## Lingo1 – Leucine-rich repeat and immunoglobulin-like domain-containing nogo receptor-interacting protein 1 in Mus musculus [Q9D1T0]

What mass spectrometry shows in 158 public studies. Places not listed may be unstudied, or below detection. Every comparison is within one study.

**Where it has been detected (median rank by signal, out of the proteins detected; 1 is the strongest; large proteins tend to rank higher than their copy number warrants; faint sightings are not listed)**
dentate gyrus	no. 420 of 3800 (2 studies, 350 to 500)
frontal cortex	no. 760 of 5400 (2 studies, 550 to 970)
cerebrospinal fluid	no. 450 of 1500 (6 studies, 280 to 540)
nucleus accumbens	no. 850 of 3600 (2 studies, 810 to 890)
brain interstitial fluid	no. 340 of 510 (1 study)
prefrontal cortex	no. 1200 of 5600 (4 studies, 870 to 1300)
hippocampal graft (Homo sapiens with Mus musculus)	no. 1400 of 7600 (1 study)
primary neurons	no. 1500 of 9200 (1 study)
cerebral cortex	no. 1200 of 4800 (14 studies, middle half 1100 to 1400)
hippocampus	no. 1100 of 4400 (39 studies, middle half 1000 to 1200)
striatum	no. 1200 of 5100 (9 studies, middle half 1100 to 1800)
cortex	no. 1200 of 4200 (3 studies, 520 to 1200)
hippocampal neurons	no. 1600 of 7300 (2 studies, 1300 to 1800)
mixed forebrain culture	no. 1100 of 3300 (1 study)
brain	no. 1400 of 5500 (38 studies, middle half 1100 to 1900)
corpus callosum	no. 1400 of 5100 (2 studies, 990 to 1800)
olfactory bulb	no. 1600 of 5200 (2 studies, 830 to 2300)
cortical neurons	no. 2000 of 6000 (5 studies, 730 to 3700)
medial prefrontal cortex	no. 1300 of 2400 (1 study)
thalamus	no. 2500 of 8800 (1 study)
cultured hippocampal neurons	no. 1900 of 4400 (1 study)
forebrain	no. 1200 of 1800 (1 study)
forebrain excitatory neurons	no. 2000 of 4700 (1 study)
cortico-hippocampal neurons	no. 1900 of 3800 (1 study)
hypothalamus	no. 2500 of 6300 (5 studies, 1300 to 2800)
hippocampal CA pyramidal cell layer	no. 2000 of 3800 (1 study)
dentate gyrus granule cell layer	no. 2300 of 3700 (1 study)
brainstem	no. 2700 of 5000 (2 studies, 1600 to 3900)
cerebellum	no. 3200 of 6700 (4 studies, 1900 to 4700)
midbrain	no. 3100 of 5100 (1 study)
liver	no. 4500 of 8100 (2 studies, 3700 to 5400)
retina	no. 4700 of 7500 (2 studies, 4500 to 4900)
kidney	no. 5500 of 9400 (2 studies, 5400 to 5600)

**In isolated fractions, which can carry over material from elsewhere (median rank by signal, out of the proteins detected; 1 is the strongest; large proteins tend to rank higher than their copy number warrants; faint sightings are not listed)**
cerebral cortex, synaptoneurosomes	no. 800 of 8600 (1 study)
cortical neuron neurites, neurites	no. 600 of 4500 (1 study)
brain, membranes	no. 640 of 3900 (3 studies, 420 to 880)
brain, synaptic vesicles	no. 600 of 3100 (1 study)
forebrain, integral membranes	no. 480 of 1900 (1 study)
hippocampus, synaptosomes	no. 770 of 4800 (5 studies, 460 to 1300)
hippocampus, P2 membrane fraction	no. 620 of 2900 (1 study)
hippocampus, FACS-sorted mossy fiber synaptosomes	no. 580 of 2400 (1 study)
frontal cortex, synaptosomes	no. 650 of 2800 (1 study)
prefrontal cortex, synaptic membranes	no. 680 of 3100 (1 study)
brain, synaptoneurosomes	no. 830 of 4300 (1 study)
hippocampus, synaptic membranes	no. 710 of 2900 (1 study)
striatum, synaptic membranes	no. 700 of 2700 (2 studies, 530 to 870)
striatum, synaptosomes	no. 1200 of 7800 (1 study)
cerebral cortex, synaptosomes	no. 1200 of 6400 (2 studies)
brain, extracellular vesicles	no. 850 of 2900 (2 studies, 610 to 1100)
cortical neuron soma, soma	no. 1700 of 5800 (1 study)
cerebral cortex, cytosol	no. 2000 of 8200 (1 study)

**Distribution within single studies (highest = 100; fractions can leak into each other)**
brain 100, liver 31, kidney 19
cerebral cortex 100, hippocampus 98, cerebellum 26
brain 100, liver 30, kidney 27
brain 100
frontal cortex 100, hippocampus 88, septum 60, olfactory bulb 57, down to cerebellum 7

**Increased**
cerebrospinal fluid of 3-month-old C57BL/6J mice | pexidartinib (PLX3397) microglia depletion vs untreated control | 3.5-fold (n=9)
kidney of C57BL/6J mice | 4 weeks vs 1 week of age | 2.6-fold (n=10)
neocortex lysate of CD-1 mice | P0 vs E17 | 2.5-fold (n=3)

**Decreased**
striatum of mice | R6/2 vs non-carrier, both with astrocyte-targeted ZFP | 1.6-fold (n=3)

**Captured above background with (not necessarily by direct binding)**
biotin-labeled proteins enriched from mouse cerebellum after in vivo photo-proximity labeling with GRID2 nanobody Nb381-DBF and labeling reagent 2 | light irradiation (100 mA) vs no light | quantified only in light 100 mA (n=2)
biotin-labeled proteins enriched from mouse cerebellum after in vivo photo-proximity labeling with GRID2 nanobody Nb381-DBF and labeling reagent 3 (Hyd-PEG4-dBt) | light irradiation (100 mA) vs no light | 7.6-fold (n=2)
biotin-labeled proteins enriched from mouse cerebellum after in vivo photo-proximity labeling with GRID2 nanobody Nb381-DBF and labeling reagent 3 (Hyd-PEG4-dBt) | light irradiation (50 mA) vs no light | 5.2-fold (n=2)
biotin-labeled proteins enriched from mouse cerebellum after in vivo photo-proximity labeling with labeling reagent 2 | Nb381-DBF (GRID2-targeted) vs MBF-COOH photosensitizer | quantified only in Nb381-DBF (n=2)
primary hippocampal neurons from wild-type neonatal mice cultured to DIV12, biotinylated by antibody-guided proximity labeling | anti-IgLON5 antibody-induced IgLON5 cluster proximity labeling vs control IgG labeling | 4.8-fold (n=4)

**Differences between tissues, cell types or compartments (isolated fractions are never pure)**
Mus musculus | isolated brain endothelial cells vs full brain tissue | 25-fold lower (n=4)
Mus musculus synaptic membranes | cerebellum vs hippocampus, males | 14-fold lower (n=4)
Mus musculus | cerebellum vs frontal cortex | 13-fold lower (n=8)
Mus musculus | kidney vs brain | 5.2-fold lower (n=2)
Mus musculus | kidney vs brain | 3.8-fold lower (n=2)
Mus musculus | liver vs brain | 3.2-fold lower (n=2)
Mus musculus | liver vs brain | 3.4-fold lower (n=2)

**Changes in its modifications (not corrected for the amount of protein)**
S596+S601 phosphorylation (Q9D1T0): cortex of 4-6 week-old mice | TrkC D240A;D242A knock-in vs wild type | 1.3-fold higher (n=4)
S596+S601 phosphorylation (Q9D1T0): hippocampus of 4-week-old mice | TrkC D240A;D242A knock-in vs wild type | 1.4-fold higher (n=4)